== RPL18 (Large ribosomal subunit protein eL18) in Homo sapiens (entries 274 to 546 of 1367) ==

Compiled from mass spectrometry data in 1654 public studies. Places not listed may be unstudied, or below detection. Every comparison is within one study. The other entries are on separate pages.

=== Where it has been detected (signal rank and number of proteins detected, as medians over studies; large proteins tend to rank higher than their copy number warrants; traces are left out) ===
  induced regulatory T cells: no. 190 of 3500 (1 study)
  N/TERT keratinocytes: no. 220 of 4700 (1 study)
  WM989-A6-G3 cells: no. 54 of 280 (1 study)
  H1975 cells: no. 180 of 3000 (1 study)
  triple-negative breast cancer cells: no. 150 of 2300 (1 study)
  gastric cancer cell lines: no. 280 of 7500 (1 study)
  H4 neuroglioma cells: no. 190 of 3500 (1 study)
  PC-3 cells: no. 240 of 5800 (10 studies, middle half 180 to 400)
  A549-ACE2 cells (Homo sapiens with Severe acute respiratory syndrome coronavirus 2): no. 240 of 5700 (3 studies, 240 to 740)
  colon cancer cells: no. 250 of 6100 (1 study)
  ovarian tumor: no. 280 of 7300 (3 studies, 160 to 360)
  A549 cells: no. 250 of 6200 (31 studies, middle half 170 to 410)
  DKFZ-BT40 cells: no. 240 of 5600 (1 study)
  diffuse intrinsic pontine glioma cells: no. 170 of 2600 (1 study)
  CD34+ hematopoietic stem/progenitor cells: no. 270 of 7000 (1 study)
  iPSC-derived neurons: no. 270 of 6800 (6 studies, 34 to 310)
  tumor pericytes: no. 240 of 5600 (1 study)
  low-grade serous ovarian carcinoma cell lines: no. 240 of 5500 (1 study)
  KURAMOCHI cells: no. 230 of 5100 (1 study)
  SEM cells: no. 300 of 8100 (1 study)
  pancreatic cancer cells: no. 260 of 6300 (3 studies, 57 to 460)
  colon organoids: no. 190 of 3300 (3 studies, 86 to 550)
  T cells: no. 200 of 3700 (7 studies, 43 to 930)
  HPNE cells: no. 170 of 2600 (2 studies, 160 to 180)
  CD4+ T cells: no. 240 of 5200 (4 studies, 93 to 350)
  OCI-AML5 cells: no. 260 of 5900 (1 study)
  HCT-15 cells: no. 260 of 5900 (2 studies, 65 to 440)
  HK-2 cells: no. 230 of 4600 (2 studies, 120 to 330)
  MKN cells: no. 160 of 2200 (1 study)
  HGEK-16 gingival keratinocytes: no. 180 of 3100 (1 study)
  KGN cells: no. 210 of 4100 (3 studies, 120 to 470)
  OE19 cells: no. 190 of 3200 (1 study)
  granulosa cells: no. 210 of 4000 (4 studies, 150 to 800)
  MCF7 cells: no. 210 of 4100 (38 studies, middle half 120 to 350)
  fibroblasts: no. 250 of 5700 (6 studies, 49 to 1000)
  honeycomb cyst airway: no. 200 of 3500 (1 study)
  VL-17A cells: no. 270 of 6100 (1 study)
  A549-ACE2 cells (Homo sapiens with Severe acute respiratory syndrome-related coronavirus): no. 260 of 5700 (1 study)
  ECRF24 cells: no. 200 of 3300 (1 study)
  pancreatic ductal adenocarcinoma cells: no. 130 of 1400 (1 study)
  HaCaT cells (Homo sapiens with Human alphaherpesvirus 1): no. 260 of 5800 (1 study)
  mature scar: no. 130 of 1400 (1 study)
  HPB-ALL cells: no. 200 of 3200 (1 study)
  melanoma: no. 300 of 7300 (3 studies, 160 to 350)
  OMM2.3 cells: no. 200 of 3300 (1 study)
  HGEK-16 gingival keratinocytes (Homo sapiens with Aggregatibacter aphrophilus): no. 200 of 3300 (1 study)
  Kasumi-1 cells: no. 230 of 4500 (3 studies, 92 to 790)
  HBEC3-KT cells: no. 240 of 4600 (1 study)
  MRC-5 cells: no. 170 of 2400 (2 studies, 110 to 240)
  H4 cells: no. 250 of 5100 (1 study)
  UMRC-2 cells: no. 170 of 2400 (1 study)
  U937 cells: no. 260 of 5400 (6 studies, 57 to 700)
  esophageal epithelium: no. 180 of 2500 (1 study)
  dentate gyrus: no. 250 of 4900 (1 study)
  induced hepatocytes: no. 270 of 5900 (1 study)
  CD8+ T cell clones: no. 190 of 2800 (1 study)
  MDA-MB-231-LM2 cells: no. 270 of 5600 (1 study)
  TIG-3 cells: no. 290 of 6700 (1 study)
  MDA-MB-231 cells: no. 230 of 4200 (39 studies, middle half 170 to 460)
  podocytes: no. 190 of 2700 (2 studies, 160 to 210)
  mesenchymal stem cells: no. 250 of 4800 (4 studies, 47 to 860)
  OVCAR-8 cells: no. 280 of 6000 (3 studies, 73 to 500)
  endometrium: no. 230 of 4000 (1 study)
  lentoid bodies: no. 340 of 8700 (1 study)
  iPSC-derived macrophages: no. 240 of 4500 (4 studies, 120 to 540)
  pancreatic tumor epithelium: no. 210 of 3200 (1 study)
  placenta barrier model: no. 310 of 7000 (1 study)
  PEER cells: no. 220 of 3400 (1 study)
  SW1463 cells: no. 340 of 8600 (1 study)
  LM3 cells: no. 270 of 5300 (1 study)
  skin fibroblasts: no. 230 of 3900 (10 studies, middle half 170 to 310)
  pelvis bone marrow: no. 280 of 5500 (1 study)
  breast lobules: no. 110 of 900 (1 study)
  jejunal enteroids: no. 310 of 6700 (1 study)
  SK-N-BE(2) cells (Homo sapiens with Human alphaherpesvirus 3): no. 280 of 5600 (1 study)
  VCaP cells: no. 300 of 6300 (2 studies, 280 to 310)
  ME-1 cells: no. 290 of 5800 (1 study)
  intervertebral disc (Homo sapiens with Mycobacterium tuberculosis): no. 140 of 1400 (1 study)
  SaOS-2 cells: no. 320 of 7000 (1 study)
  HGEK-16 gingival keratinocytes (Homo sapiens with Aggregatibacter aphrophilus with Aggregatibacter actinomycetemcomitans): no. 220 of 3300 (1 study)
  bone marrow-derived mesenchymal stromal cells: no. 98 of 650 (1 study)
  LGG275 astrocytoma cells: no. 280 of 5300 (1 study)
  OMM2.5 cells: no. 220 of 3400 (1 study)
  lung alveoli: no. 160 of 1700 (1 study)
  A431 cells: no. 310 of 6200 (4 studies, 93 to 1500)
  MKL-1 cells (Homo sapiens with Merkel cell polyomavirus): no. 240 of 3900 (1 study)
  Caco-2 cells: no. 260 of 4500 (7 studies, 19 to 680)
  monocyte-derived macrophages: no. 260 of 4300 (9 studies, middle half 240 to 580)
  bone marrow mesenchymal stromal cells: no. 270 of 4800 (2 studies, 260 to 290)
  ML-2 cells: no. 300 of 5800 (1 study)
  distal colon: no. 160 of 1600 (1 study)
  low-density neutrophils: no. 230 of 3200 (1 study)
  THP-1 macrophages: no. 220 of 3200 (11 studies, middle half 200 to 580)
  BT40 cells: no. 270 of 4600 (1 study)
  THP-1 cells (Homo sapiens with Mycobacterium marinum): no. 220 of 3100 (1 study)
  SUIT-2 cells: no. 190 of 2300 (2 studies, 130 to 260)
  epithelium overlying fibroblastic foci: no. 200 of 2500 (1 study)
  articular chondrocytes: no. 260 of 4000 (2 studies, 220 to 290)
  pancreatic islets: no. 280 of 4700 (3 studies, 110 to 760)
  aortic smooth muscle cells: no. 290 of 5300 (1 study)
  dental pulp stem cells: no. 270 of 4400 (1 study)
  MM6 cells: no. 310 of 5900 (1 study)
  mature monocyte-derived dendritic cells (Homo sapiens with human herpesvirus 2): no. 250 of 3800 (1 study)
  mature monocyte-derived dendritic cells: no. 250 of 3800 (1 study)
  pelvis: no. 300 of 5400 (1 study)
  ovarian carcinoma: no. 270 of 4400 (1 study)
  DKFZ-BT66 cells: no. 310 of 5700 (1 study)
  bone marrow stromal stem cells: no. 250 of 3700 (1 study)
  skin tumor: no. 240 of 3500 (2 studies)
  bile duct: no. 220 of 2800 (2 studies, 200 to 230)
  bone marrow leukemic blasts: no. 190 of 2200 (1 study)
  differentiated neural progenitor cells: no. 320 of 5900 (1 study)
  HMy2.C1R cells: no. 370 of 7700 (1 study)
  iPSC-derived podocytes: no. 240 of 3400 (1 study)
  LNCaP AI cells: no. 340 of 6700 (1 study)
  HGEK-16 gingival keratinocytes (Homo sapiens with Aggregatibacter actinomycetemcomitans): no. 240 of 3300 (1 study)
  monocyte-derived mature dendritic cells: no. 260 of 3900 (1 study)
  293T cells: no. 310 of 5400 (2 studies, 160 to 460)
  D283 Med cells: no. 420 of 9600 (1 study)
  MEL202 R625G-DEG cells: no. 380 of 7900 (1 study)
  NUGC cells: no. 200 of 2200 (1 study)
  iPSC-derived microglia: no. 300 of 4800 (4 studies, 280 to 1100)
  HSB-2 cells: no. 250 of 3300 (1 study)
  22Rv1 cells: no. 300 of 5100 (9 studies, middle half 160 to 400)
  myoblasts (Homo sapiens with Zika virus): no. 250 of 3300 (1 study)
  RPE1 cells: no. 230 of 3000 (6 studies, 99 to 1000)
  MDA-MB-468 cells: no. 320 of 5600 (5 studies, 100 to 810)
  CD3+ T cells: no. 240 of 3100 (1 study)
  UPMD2 cells: no. 240 of 3200 (1 study)
  brain microvascular endothelial cells: no. 300 of 4900 (5 studies, 76 to 440)
  Hs 766T cells: no. 210 of 2400 (2 studies, 140 to 290)
  stratum corneum: no. 260 of 3500 (1 study)
  HaCaT cells: no. 210 of 2300 (10 studies, middle half 190 to 250)
  proximal colon: no. 170 of 1600 (1 study)
  BxPC-3 cells: no. 230 of 2800 (4 studies, 180 to 260)
  U2OS cells: no. 300 of 4800 (20 studies, middle half 160 to 650)
  H226 cells: no. 250 of 3100 (1 study)
  monocyte-derived mature dendritic cells (Homo sapiens with Human alphaherpesvirus 1): no. 280 of 3900 (1 study)
  CD4+ CAR-T cells: no. 320 of 5100 (1 study)
  neuroblastoma cells: no. 230 of 2700 (2 studies, 180 to 280)
  exocrine pancreas parenchyma: no. 220 of 2500 (1 study)
  NCI-H838 cells: no. 250 of 3100 (1 study)
  HL-60 cells: no. 300 of 4600 (6 studies, 27 to 1300)
  monocyte-derived mature dendritic cells (Homo sapiens with Human alphaherpesvirus 2): no. 280 of 3900 (1 study)
  colon: no. 300 of 4300 (9 studies, middle half 270 to 360)
  cardiac fibroblasts: no. 260 of 3200 (2 studies, 250 to 260)
  C-33 A cells: no. 170 of 1400 (1 study)
  tonsil: no. 270 of 3600 (2 studies, 210 to 340)
  MNT-1 cells: no. 350 of 5800 (2 studies, 250 to 440)
  Caki-2 cells: no. 210 of 2100 (2 studies, 190 to 230)
  naive B cells: no. 260 of 3300 (2 studies, 260 to 270)
  NCI-H929 cells: no. 430 of 8500 (1 study)
  AMO-1 cells: no. 290 of 3900 (2 studies, 280 to 310)
  MEG-01 cells: no. 400 of 7300 (2 studies, 38 to 750)
  stem cell-derived cerebral organoids: no. 350 of 5600 (1 study)
  pancreatic ductal adenocarcinoma xenograft (Homo sapiens with Mus musculus): no. 250 of 2800 (1 study)
  A549 cells (Homo sapiens with Influenza B virus): no. 340 of 5300 (1 study)
  myoblasts: no. 240 of 2700 (2 studies, 230 to 250)
  colorectal tumor: no. 300 of 4000 (5 studies, 89 to 980)
  peripheral blood AML blasts: no. 350 of 5500 (1 study)
  hTERT RPE-1 cells: no. 400 of 7100 (3 studies, 160 to 520)
  peripheral blood leukemia cells: no. 360 of 5600 (3 studies, 340 to 410)
  786-O cells: no. 190 of 1600 (3 studies, 180 to 590)
  Huh1 cells: no. 370 of 5900 (2 studies, 99 to 640)
  SK-BR-3 cells: no. 360 of 5600 (3 studies, 190 to 650)
  mature monocyte-derived dendritic cells (Homo sapiens with human herpesvirus 1): no. 300 of 3800 (1 study)
  small airway: no. 250 of 2600 (1 study)
  BT-474 cells: no. 370 of 5800 (4 studies, 59 to 1000)
  epidermis: no. 210 of 1900 (5 studies, 160 to 1100)
  keratinocytes: no. 320 of 4100 (6 studies, 130 to 550)
  iPSC-derived cardiomyocytes: no. 340 of 4600 (8 studies, middle half 110 to 390)
  Ishikawa cells: no. 360 of 5400 (2 studies, 150 to 570)
  92-1 cells: no. 270 of 2900 (1 study)
  CD8+ T cells: no. 240 of 2400 (4 studies, 150 to 270)
  brainstem organoids: no. 270 of 3000 (1 study)
  HepAD38 cells: no. 330 of 4400 (1 study)
  kidney tubules: no. 350 of 5000 (1 study)
  SET-2 cells: no. 390 of 5900 (1 study)
  HFF-1 cells (Homo sapiens with Monkeypox virus): no. 280 of 3000 (1 study)
  colorectal cancer organoids: no. 400 of 6200 (3 studies, 160 to 1200)
  NT2 cells: no. 400 of 6100 (2 studies, 73 to 720)
  EBC-1 cells: no. 430 of 7100 (1 study)
  memory T cells: no. 380 of 5500 (1 study)
  sensorimotor cortex: no. 290 of 3200 (1 study)
  patient-derived glioblastoma cells: no. 330 of 4100 (1 study)
  PL-21 cells: no. 400 of 5700 (1 study)
  293T cells (Homo sapiens with Severe acute respiratory syndrome coronavirus 2): no. 460 of 7600 (1 study)
  vertebra: no. 400 of 5700 (1 study)
  conventional CD4+ T cells: no. 290 of 3000 (1 study)
  SK-OV-3 cells: no. 330 of 3900 (5 studies, 170 to 660)
  H1792 cells: no. 280 of 2900 (1 study)
  iPSC-derived astrocytes (Homo sapiens with JC polyomavirus): no. 460 of 7600 (1 study)
  amnion: no. 240 of 2100 (1 study)
  synovial fibroblasts: no. 410 of 6000 (1 study)
  lung tumor: no. 360 of 4700 (5 studies, 180 to 2400)
  dermal lymphatic endothelial cells: no. 360 of 4600 (1 study)
  HCC827 cells: no. 360 of 4500 (2 studies, 140 to 580)
  pericytes: no. 430 of 6500 (1 study)
  alveolar type 2 epithelial cells: no. 270 of 2600 (1 study)
  lymph node: no. 240 of 2000 (1 study)
  HMC3 cells: no. 480 of 8100 (2 studies, 260 to 700)
  thyroid gland: no. 340 of 4000 (3 studies, 170 to 780)
  Mono-Mac-6 cells: no. 420 of 6000 (1 study)
  WM-266-4 cells: no. 270 of 2500 (1 study)
  RH36 cells: no. 350 of 4300 (1 study)
  ovarian clear cell carcinoma cells: no. 420 of 6100 (1 study)
  hepatocytes: no. 320 of 3500 (7 studies, 180 to 550)
  T-ALL cells: no. 380 of 4800 (2 studies, 110 to 640)
  cultured adipocytes: no. 420 of 6000 (1 study)
  HFE cells: no. 220 of 1700 (1 study)
  HEK293T cells (Homo sapiens with Human immunodeficiency virus 2): no. 160 of 820 (1 study)
  OV231 cells: no. 460 of 7200 (1 study)
  KM12L4a cells: no. 410 of 5600 (1 study)
  HSMM-C3 cells: no. 350 of 4100 (1 study)
  C-28/I2 cells: no. 340 of 3800 (1 study)
  epidermal keratinocytes: no. 300 of 2900 (3 studies, 260 to 350)
  451Lu cells: no. 350 of 4000 (1 study)
  bone marrow reticulocytes: no. 230 of 1700 (1 study)
  middle temporal gyrus: no. 320 of 3200 (1 study)
  LOUCY cells: no. 340 of 3600 (1 study)
  spleen: no. 320 of 3200 (1 study)
  CFPAC-1 cells: no. 260 of 2200 (2 studies, 180 to 340)
  LUHMES cells: no. 380 of 4700 (2 studies, 72 to 700)
  olfactory mucosa: no. 320 of 3300 (1 study)
  SU-DIPGXIII cells: no. 290 of 2600 (1 study)
  OCI cells: no. 300 of 2900 (1 study)
  placental villi: no. 320 of 3200 (1 study)
  PEO1 cells: no. 450 of 6300 (1 study)
  OV81.2 cells: no. 490 of 7200 (1 study)
  vertebra bone marrow: no. 430 of 5400 (1 study)
  primary hepatocytes: no. 400 of 4900 (3 studies, 380 to 430)
  germinal vesicle oocytes: no. 450 of 6000 (1 study)
  glioblastoma stem cells: no. 320 of 2900 (2 studies, 270 to 360)
  breast cell lines: no. 280 of 2300 (1 study)
  Ewing sarcoma cells: no. 500 of 7300 (1 study)
  medial ganglionic eminence: no. 160 of 760 (1 study)
  H1688 cells: no. 270 of 2200 (1 study)
  cerebral organoids: no. 450 of 5700 (8 studies, middle half 380 to 570)
  HPAF-II cells: no. 310 of 2700 (3 studies, 160 to 360)
  KCNR cells: no. 550 of 8700 (1 study)
  Huh7 cells (Homo sapiens with Severe acute respiratory syndrome coronavirus 2): no. 460 of 5900 (2 studies, 380 to 530)
  fibroblastic foci: no. 270 of 2000 (2 studies, 150 to 380)
  iPSC-derived neural stem cells: no. 230 of 1500 (1 study)
  HepaRG cells: no. 280 of 2200 (3 studies, 240 to 300)
  regulatory T cells: no. 340 of 3100 (1 study)
  N/TERT-1 keratinocytes: no. 500 of 6900 (1 study)
  ascending colon: no. 290 of 2300 (1 study)
  liver: no. 420 of 4700 (21 studies, middle half 290 to 520)
  intracellular in epithelial cells (Pseudomonas aeruginosa with Homo sapiens): no. 400 of 4200 (1 study)
  circulating osteoprogenitor cells: no. 330 of 2900 (1 study)
  A673 cells: no. 480 of 5900 (2 studies, 210 to 740)
  luminal progenitor cells: no. 470 of 5800 (1 study)
  ALL-SIL cells: no. 360 of 3300 (1 study)
  pancreatic stellate cells: no. 320 of 2600 (2 studies, 120 to 520)
  terminal ileum: no. 240 of 1500 (1 study)
  organotypic epidermis: no. 510 of 6700 (1 study)
  hepatocyte spheroids: no. 360 of 3200 (3 studies, 300 to 510)
  CA1 region of hippocampus: no. 460 of 5300 (1 study)
  testicular peritubular cells: no. 320 of 2600 (2 studies, 170 to 470)
  air-liquid interface bronchial epithelial cultures (Homo sapiens with Rhinovirus C): no. 280 of 1900 (1 study)
  SiHa cells: no. 250 of 1400 (1 study)
  stem cell-derived cardiomyocyte aggregates: no. 410 of 4000 (1 study)
  SK-N-SH cells (Homo sapiens with Severe acute respiratory syndrome coronavirus 2): no. 440 of 4600 (1 study)
  menstrual blood-derived mesenchymal stem cells: no. 230 of 1300 (1 study)
  hepatic progenitor cells: no. 380 of 3400 (1 study)
  Capan-2 cells: no. 320 of 2400 (3 studies, 160 to 330)
  A-498 cells: no. 480 of 5300 (2 studies, 180 to 780)
  lung airway cells: no. 250 of 1500 (1 study)
  SiHa cells (Homo sapiens with Human papillomavirus type 16): no. 410 of 3900 (1 study)
  JJN-3 cells: no. 610 of 8400 (1 study)
  articular cartilage: no. 420 of 3800 (2 studies, 190 to 640)
  myocardium: no. 360 of 2800 (1 study)
  ileum: no. 400 of 3500 (1 study)